## Dmel\CG3961 Long-chain-fatty-acid--CoA ligase in Drosophila melanogaster [M9PCX4]

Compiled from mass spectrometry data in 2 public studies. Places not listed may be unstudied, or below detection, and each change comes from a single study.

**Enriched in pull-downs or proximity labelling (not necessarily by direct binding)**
  Golgi Mgat2-TurboID vs cytosolic V5-TurboID labeling, in NeutrAvidin pull-downs of biotinylated proteins from fat body of Drosophila melanogaster larvae 6 h after wing imaginal disc ablation: 2.4x (n=3)
  ER BirA*G3-ER vs cytosolic V5-TurboID labeling, in NeutrAvidin pull-downs of biotinylated proteins from fat body of Drosophila melanogaster larvae 6 h after wing imaginal disc ablation: 2.1x (n=3)

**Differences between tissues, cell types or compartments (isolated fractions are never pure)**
  jump muscle vs flight muscle, in Drosophila melanogaster: 1.3x lower (n=2)